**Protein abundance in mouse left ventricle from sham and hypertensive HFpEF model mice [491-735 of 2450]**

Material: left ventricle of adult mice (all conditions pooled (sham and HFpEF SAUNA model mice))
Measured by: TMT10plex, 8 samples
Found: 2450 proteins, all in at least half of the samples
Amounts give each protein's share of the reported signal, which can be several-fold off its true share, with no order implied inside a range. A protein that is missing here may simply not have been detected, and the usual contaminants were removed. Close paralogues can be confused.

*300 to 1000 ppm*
Hydroxyacid-oxoacid transhydrogenase, mitochondrial (Adhfe1) [Q8R0N6]; Adenylosuccinate lyase (Adsl) [P54822]; Ankyrin-1 (Ank1) [Q02357]; ATP synthase F(0) complex subunit g, mitochondrial (Atp5mg) [Q9CPQ8]; Basal cell adhesion molecule (Bcam) [Q9R069]; Bisphosphoglycerate mutase (Bpgm) [P15327]; Calpain-2 catalytic subunit (Capn2) [O08529]; Carbonyl reductase [NADPH] 1 (Cbr1) [P48758]; Platelet glycoprotein 4 (Cd36) [Q08857]; Carboxylesterase 1D (Ces1d) [Q8VCT4].
Clathrin light chain B (Cltb) [Q6IRU5]; Cytochrome c oxidase assembly factor 7 (Coa7) [Q921H9]; Collagen alpha-1(IV) chain (Col4a1) [P02463]; NADPH-dependent 3-demethoxyubiquinone 3-hydroxylase, mitochondrial (Coq7) [P97478]; Cytochrome c oxidase subunit 7A2, mitochondrial (Cox7a2) [P48771]; Dynactin subunit 1 (Dctn1) [O08788]; Dual specificity protein phosphatase 3 (Dusp3) [Q9D7X3]; Protein 4.1 (Epb41) [P48193]; Persulfide dioxygenase ETHE1, mitochondrial (Ethe1) [Q9DCM0]; Protein FAM136A (Fam136a) [Q9CR98].
Peptidyl-prolyl cis-trans isomerase FKBP3 (Fkbp3) [Q62446]; Filamin-B (Flnb) [Q80X90]; Glycogenin-1 (Gyg1) [Q9R062]; Vigilin (Hdlbp) [Q8VDJ3]; Heterogeneous nuclear ribonucleoprotein L (Hnrnpl) [Q8R081]; Junctophilin-2 (Jph2) [Q9ET78]; Lysine--tRNA ligase (Kars1) [Q99MN1]; Alpha-ketoglutarate dehydrogenase component 4 (Kgd4) [Q9CQX8]; Kinectin (Ktn1) [Q61595]; Kynurenine--oxoglutarate transaminase 3 (Kyat3) [Q71RI9].
Laminin subunit alpha-4 (Lama4) [P97927]; Core histone macro-H2A.1 (Macroh2a1) [Q9QZQ8]; Methylmalonyl-CoA epimerase, mitochondrial (Mcee) [Q9D1I5]; Protein MIX23 (Mix23) [Q8R3Q6]; Malonyl-CoA decarboxylase, mitochondrial (Mlycd) [Q99J39]; Metaxin-2 (Mtx2) [O88441]; Neutral cholesterol ester hydrolase 1 (Nceh1) [Q8BLF1]; NADH dehydrogenase [ubiquinone] iron-sulfur protein 4, mitochondrial (Ndufs4) [Q9CXZ1]; Oxidoreductase NAD-binding domain-containing protein 1 (Oxnad1) [Q8VE38]; PDZ and LIM domain protein 1 (Pdlim1) [O70400].
Prefoldin subunit 1 (Pfdn1) [Q9CWM4]; Phytanoyl-CoA dioxygenase domain-containing protein 1 (Phyhd1) [Q9DB26]; Mitochondrial-processing peptidase subunit alpha (Pmpca) [Q9DC61]; Polyribonucleotide nucleotidyltransferase 1, mitochondrial (Pnpt1) [Q8K1R3]; Peptidyl-prolyl cis-trans isomerase B (Ppib) [P24369]; cAMP-dependent protein kinase type II-alpha regulatory subunit (Prkar2a) [P12367]; Proteasome subunit alpha type-1 (Psma1) [Q9R1P4]; 26S proteasome regulatory subunit 4 (Psmc1) [P62192]; Dihydropteridine reductase (Qdpr) [Q8BVI4]; GTP-binding nuclear protein Ran (Ran) [P62827].
Small ribosomal subunit protein uS15 (Rps13) [P62301]; Serpin H1 (Serpinh1) [P19324]; Mitochondrial carnitine/acylcarnitine carrier protein (Slc25a20) [Q9Z2Z6]; Band 3 anion transport protein (Slc4a1) [P04919]; Sarcolemmal membrane-associated protein (Slmap) [Q3URD3]; Spectrin alpha chain, erythrocytic 1 (Spta1) [P08032]; Sulfide:quinone oxidoreductase, mitochondrial (Sqor) [Q9R112]; Heterogeneous nuclear ribonucleoprotein Q (Syncrip) [Q7TMK9]; Transmembrane emp24 domain-containing protein 10 (Tmed10) [Q9D1D4]; Tubulin alpha-1B chain (Tuba1b) [P05213].

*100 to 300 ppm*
Mth938 domain-containing protein (Aamdc) [Q8R0P4]; Mitochondrial potassium channel ATP-binding subunit (Abcb8) [Q9CXJ4]; Cytoplasmic aconitate hydratase (Aco1) [P28271]; Cytosolic acyl coenzyme A thioester hydrolase (Acot7) [Q91V12]; Malonate--CoA ligase ACSF3, mitochondrial (Acsf3) [Q3URE1]; Actin, alpha skeletal muscle (Acta1) [P68134]; Actin-related protein 2 (Actr2) [P61161]; Acylphosphatase-2 (Acyp2) [P56375]; Alcohol dehydrogenase class-3 (Adh5) [P28474]; Adenosine kinase (Adk) [P55264]; 1-acyl-sn-glycerol-3-phosphate acyltransferase gamma (Agpat3) [Q9D517]; Alpha-2-HS-glycoprotein (Ahsg) [P29699]; Aminoacyl tRNA synthase complex-interacting multifunctional protein 1 (Aimp1) [P31230]; Adenylate kinase 4, mitochondrial (Ak4) [Q9WUR9]; Aflatoxin B1 aldehyde reductase member 2 (Akr7a2) [Q8CG76]; Delta-aminolevulinic acid dehydratase (Alad) [P10518]; Annexin A1 (Anxa1) [P10107]; Annexin A3 (Anxa3) [O35639]; Sodium/potassium-transporting ATPase subunit beta-1 (Atp1b1) [P14094]; ATPase inhibitor, mitochondrial (Atp5if1) [O35143]; ATP synthase F(0) complex subunit j, mitochondrial (Atp5mj) [P56379]; ATP synthase F(0) complex subunit k, mitochondrial (Atp5mk) [Q78IK2]; V-type proton ATPase subunit B, brain isoform (Atp6v1b2) [P62814]; Ataxin-2 (Atxn2) [O70305].
Flavin reductase (NADPH) (Blvrb) [Q923D2]; Serine hydrolase BPHL (Bphl) [Q8R164]; Complement component C8 alpha chain (C8a) [Q8K182]; Carbonic anhydrase 2 (Ca2) [P00920]; Voltage-dependent calcium channel subunit alpha-2/delta-1 (Cacna2d1) [O08532]; Calcium/calmodulin-dependent protein kinase type II subunit delta (Camk2d) [Q6PHZ2]; Calnexin (Canx) [P35564]; Caveolin-1 (Cav1) [P49817]; Caveolae-associated protein 2 (Cavin2) [Q63918]; Carboxylesterase 1C (Ces1c) [P23953]; Complement factor B (Cfb) [P04186]; Cofilin-1 (Cfl1) [P18760]; Cytoskeleton-associated protein 4 (Ckap4) [Q8BMK4]; Chloride intracellular channel protein 5 (Clic5) [Q8BXK9]; Clusterin (Clu) [Q06890]; Clustered mitochondria protein homolog (Cluh) [Q5SW19]; Coatomer subunit alpha (Copa) [Q8CIE6]; COP9 signalosome complex subunit 4 (Cops4) [O88544]; Ubiquinone biosynthesis monooxygenase COQ6, mitochondrial (Coq6) [Q8R1S0]; Cytochrome c oxidase subunit 7C, mitochondrial (Cox7c) [P17665]; Oxygen-dependent coproporphyrinogen-III oxidase, mitochondrial (Cpox) [P36552]; Catenin alpha-3 (Ctnna3) [Q65CL1]; Catenin beta-1 (Ctnnb1) [Q02248]; Dynactin subunit 2 (Dctn2) [Q99KJ8].
DNA damage-binding protein 1 (Ddb1) [Q3U1J4]; Spliceosome RNA helicase Ddx39b (Ddx39b/Ddx39a) [Q9Z1N5]; DnaJ homolog subfamily C member 11 (Dnajc11) [Q5U458]; Dipeptidyl peptidase 3 (Dpp3) [Q99KK7]; Dynein light chain 2, cytoplasmic (Dynll2) [Q9D0M5]; Enoyl-CoA hydratase domain-containing protein 3, mitochondrial (Echdc3) [Q9D7J9]; Elongation factor 1-alpha 1 (Eef1a1) [P10126]; Eukaryotic translation initiation factor 4 gamma 1 (Eif4g1) [Q6NZJ6]; Endonuclease G, mitochondrial (Endog) [O08600]; Ezrin (Ezr) [P26040]; Oxaloacetate tautomerase FAHD1, mitochondrial (Fahd1) [Q8R0F8]; Fermitin family homolog 2 (Fermt2) [Q8CIB5]; Peptidyl-prolyl cis-trans isomerase FKBP4 (Fkbp4) [P30416]; RNA-binding protein FXR1 (Fxr1) [Q61584]; Trifunctional purine biosynthetic protein adenosine-3 (Gart) [Q64737]; Glycerol kinase (Gk) [Q64516]; Glutaredoxin-related protein 5, mitochondrial (Glrx5) [Q80Y14]; Guanine nucleotide-binding protein G(i) subunit alpha-2 (Gnai2) [P08752]; Guanine nucleotide-binding protein G(I)/G(S)/G(T) subunit beta-2 (Gnb2) [P62880]; Glypican-1 (Gpc1) [Q9QZF2]; Glycerol-3-phosphate dehydrogenase, mitochondrial (Gpd2) [Q64521]; Alanine aminotransferase 1 (Gpt) [Q8QZR5]; Glyoxylate reductase/hydroxypyruvate reductase (Grhpr) [Q91Z53]; Gelsolin (Gsn) [P13020].
Glycogen [starch] synthase, muscle (Gys1) [Q9Z1E4]; Histone H2A type 2-A (Hist2h2aa1/H2ac20) [Q6GSS7]; High mobility group protein B1 (Hmgb1) [P63158]; Hydroxymethylglutaryl-CoA lyase, mitochondrial (Hmgcl) [P38060]; Heme oxygenase 2 (Hmox2) [O70252]; Heterogeneous nuclear ribonucleoprotein K (Hnrnpk) [P61979]; Protein Hook homolog 3 (Hook3) [Q8BUK6]; Histidine-rich glycoprotein (Hrg) [Q9ESB3]; 3-hydroxyacyl-CoA dehydrogenase type-2 (Hsd17b10) [O08756]; (3R)-3-hydroxyacyl-CoA dehydrogenase (Hsd17b8) [P50171]; Heat shock protein beta-2 (Hspb2) [Q99PR8]; Heat shock protein beta-7 (Hspb7) [P35385]; Heat shock protein beta-8 (Hspb8) [Q9JK92]; Iron-sulfur cluster assembly factor IBA57, mitochondrial (Iba57) [Q8CAK1]; Immunoglobulin heavy constant mu (Ighm) [P01872]; Inositol monophosphatase 1 (Impa1) [O55023]; Isochorismatase domain-containing protein 1 (Isoc1) [Q91V64]; Integrin beta-1 (Itgb1) [P09055]; L-2-hydroxyglutarate dehydrogenase, mitochondrial (L2hgdh) [Q91YP0]; Lamin-B2 (Lmnb2) [P21619]; Microtubule-associated protein 4 (Map4) [P27546]; Microtubule-associated protein tau (Mapt) [P10637]; Malonyl-CoA-acyl carrier protein transacylase, mitochondrial (Mcat) [Q8R3F5]; Magnesium-dependent phosphatase 1 (Mdp1) [Q9D967].
Methylmalonic aciduria type A homolog, mitochondrial (Mmaa) [Q8C7H1]; Large ribosomal subunit protein mL63 (Mrpl57) [Q9CQF8]; Ribosome-recycling factor, mitochondrial (Mrrf) [Q9D6S7]; Mitochondrial peptide methionine sulfoxide reductase (Msra) [Q9D6Y7]; Methionine-R-sulfoxide reductase B2, mitochondrial (Msrb2) [Q78J03]; C-1-tetrahydrofolate synthase, cytoplasmic (Mthfd1) [Q922D8]; Myotubularin (Mtm1) [Q9Z2C5]; Major vault protein (Mvp) [Q9EQK5]; Unconventional myosin-XVIIIa (Myo18a) [Q9JMH9]; Unconventional myosin-Ic (Myo1c) [Q9WTI7]; Myotilin (Myot) [Q9JIF9]; Myocardial zonula adherens protein (Myzap) [Q3UIJ9]; Nicotinate phosphoribosyltransferase (Naprt) [Q8CC86]; Nucleolin (Ncl) [P09405]; Cysteine desulfurase (Nfs1) [Q9Z1J3]; Omega-amidase NIT2 (Nit2) [Q9JHW2]; Obg-like ATPase 1 (Ola1) [Q9CZ30]; Palladin (Palld) [Q9ET54]; Palmdelphin (Palmd) [Q9JHU2]; Protein-L-isoaspartate(D-aspartate) O-methyltransferase (Pcmt1) [P23506]; Programmed cell death 6-interacting protein (Pdcd6ip) [Q9WU78]; PGC-1 and ERR-induced regulator in muscle protein 1 (Perm1) [Q149B8]; ATP-dependent 6-phosphofructokinase, liver type (Pfkl) [P12382]; Phosphoglycerate mutase 1 (Pgam1) [Q9DBJ1].
6-phosphogluconolactonase (Pgls) [Q9CQ60]; Presequence protease, mitochondrial (Pitrm1) [Q8K411]; Mitochondrial-processing peptidase subunit beta (Pmpcb) [Q9CXT8]; Serine/threonine-protein phosphatase 2A catalytic subunit alpha isoform (Ppp2ca/Ppp2cb) [P63330]; Serine/threonine-protein phosphatase 2A 56 kDa regulatory subunit alpha isoform (Ppp2r5a) [Q6PD03]; Peroxiredoxin-6 (Prdx6) [O08709]; Prolyl endopeptidase (Prep) [Q9QUR6]; 5'-AMP-activated protein kinase catalytic subunit alpha-2 (Prkaa2) [Q8BRK8]; Proteasome subunit alpha type-6 (Psma6) [Q9QUM9]; Proteasome subunit alpha type-7 (Psma7/Psma8) [Q9Z2U0]; 26S proteasome regulatory subunit 6A (Psmc3) [O88685]; 26S proteasome regulatory subunit 8 (Psmc5) [P62196]; 26S proteasome non-ATPase regulatory subunit 1 (Psmd1) [Q3TXS7]; 26S proteasome non-ATPase regulatory subunit 11 (Psmd11) [Q8BG32]; 26S proteasome non-ATPase regulatory subunit 13 (Psmd13) [Q9WVJ2]; 26S proteasome non-ATPase regulatory subunit 2 (Psmd2) [Q8VDM4]; 26S proteasome non-ATPase regulatory subunit 3 (Psmd3) [P14685]; Prostaglandin E synthase 2 (Ptges2) [Q8BWM0]; Tyrosine-protein phosphatase non-receptor type 11 (Ptpn11) [P35235]; Glutamine--tRNA ligase (Qars1) [Q8BML9]; Ras-related protein Rab-18 (Rab18) [P35293]; Ras-related protein Rab-7a (Rab7a) [P51150]; Small ribosomal subunit protein RACK1 (Rack1) [P68040]; Regulator of microtubule dynamics protein 1 (Rmdn1) [Q9DCV4].
Large ribosomal subunit protein uL1 (Rpl10a) [P53026]; Large ribosomal subunit protein eL14 (Rpl14) [Q9CR57]; Large ribosomal subunit protein eL18 (Rpl18) [P35980]; Large ribosomal subunit protein eL19 (Rpl19) [P84099]; Large ribosomal subunit protein uL14 (Rpl23) [P62830]; Large ribosomal subunit protein uL23 (Rpl23a) [P62751]; Large ribosomal subunit protein eL24 (Rpl24) [Q8BP67]; Large ribosomal subunit protein eL34 (Rpl34) [Q9D1R9]; Large ribosomal subunit protein uL18 (Rpl5) [P47962]; Large ribosomal subunit protein eL8 (Rpl7a) [P12970]; Large ribosomal subunit protein uL6 (Rpl9) [P51410]; Small ribosomal subunit protein uS17 (Rps11) [P62281]; Small ribosomal subunit protein eS19 (Rps19) [Q9CZX8]; Small ribosomal subunit protein uS5 (Rps2) [P25444]; Small ribosomal subunit protein uS10 (Rps20) [P60867]; Phosphatidylinositol-3-phosphatase SAC1 (Sacm1l) [Q9EP69]; Saccharopine dehydrogenase-like oxidoreductase (Sccpdh) [Q8R127]; Splicing factor, proline- and glutamine-rich (Sfpq) [Q8VIJ6]; Gamma-sarcoglycan (Sgcg) [P82348]; Solute carrier family 12 member 7 (Slc12a7) [Q9WVL3]; Solute carrier family 2, facilitated glucose transporter member 4 (Slc2a4) [P14142]; Alpha-1-syntrophin (Snta1) [Q61234]; Sorting nexin-6 (Snx6) [Q6P8X1]; Serine/arginine-rich splicing factor 1 (Srsf1) [Q6PDM2].
Synaptopodin 2-like protein (Synpo2l) [Q8BWB1]; Mitochondrial import inner membrane translocase subunit Tim13 (Timm13) [P62075]; Mitochondrial import inner membrane translocase subunit TIM50 (Timm50) [Q9D880]; Mitochondrial import inner membrane translocase subunit Tim8 A (Timm8a1) [Q9WVA2]; Transketolase (Tkt) [P40142]; Transmembrane protein 143 (Tmem143) [Q8VD26]; Tropomyosin alpha-4 chain (Tpm4) [Q6IRU2]; Tetratricopeptide repeat protein 38 (Ttc38) [A3KMP2]; Tubulin beta-2A chain (Tubb2a/Tubb2b) [Q7TMM9]; NEDD8-activating enzyme E1 catalytic subunit (Uba3) [Q8C878]; Ubiquitin-conjugating enzyme E2 variant 1 (Ube2v1) [Q9CZY3]; Ubiquitin carboxyl-terminal hydrolase isozyme L3 (Uchl3/Uchl4) [Q9JKB1]; Cytochrome b-c1 complex subunit 9 (Uqcr10) [Q8R1I1]; Ubiquitin carboxyl-terminal hydrolase 5 (Usp5) [P56399]; Vacuolar protein sorting-associated protein 35 (Vps35) [Q9EQH3]; Tryptophan--tRNA ligase, cytoplasmic (Wars1) [P32921]; 14-3-3 protein beta/alpha (Ywhab) [Q9CQV8].